FTN_0597 (Protein-disulfide isomerase), Francisella tularensis

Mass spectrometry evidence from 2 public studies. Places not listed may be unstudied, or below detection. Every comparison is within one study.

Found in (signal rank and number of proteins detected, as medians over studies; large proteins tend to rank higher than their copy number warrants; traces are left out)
* cultured cells — #530 of 1300 (1 study)

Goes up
* lpxD1 null mutant vs wild type, both at 18 °C, in membrane-enriched fraction of Francisella tularensis subsp. novicida U112 cultures: 1.9× (n=3)
* lpxD1 null mutant vs wild type, both at 25 °C, in membrane-enriched fraction of Francisella tularensis subsp. novicida U112 cultures: 1.7× (n=3)
* lpxL null mutant vs wild type, both at 21 °C, in membrane-enriched fraction of Francisella tularensis subsp. novicida U112 cultures: 1.6× (n=3)